Title: FBXW7, F-box/WD repeat-containing protein 7, Homo sapiens [Q969H0]

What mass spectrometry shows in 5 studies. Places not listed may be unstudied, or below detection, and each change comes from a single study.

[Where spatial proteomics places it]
* nucleus [NCI-H1568 cells, NCI-H1975 cells, NCI-H2009 cells, NCI-H727 cells]

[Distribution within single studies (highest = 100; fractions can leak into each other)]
* BT-20 cells 100, HCC38 cells 91, CAL-51 cells 90, MCF7 cells 69, down to SUM149PT cells 45

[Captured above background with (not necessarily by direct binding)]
* anti-HA pull-downs from human HEK293 cells; wild-type HA-N-MYC pull-down vs control pull-down: quantified only in WT N-MYC (n=2)
* anti-HA pull-downs from human HEK293 cells; P44L HA-N-MYC pull-down vs control pull-down: quantified only in P44L N-MYC (n=2)
* endogenous immunopurifications from human HEK293A cells; YAP1 antibody IP in parental cells vs YAP1 antibody IP in YAP1 knockout cells: 2.2-fold (n=3)

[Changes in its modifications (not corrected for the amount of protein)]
* S372 phosphorylation (Q969H0): human A549 cells; HBSS starvation (1 h) vs fed DMEM: 4.3-fold higher (n=6)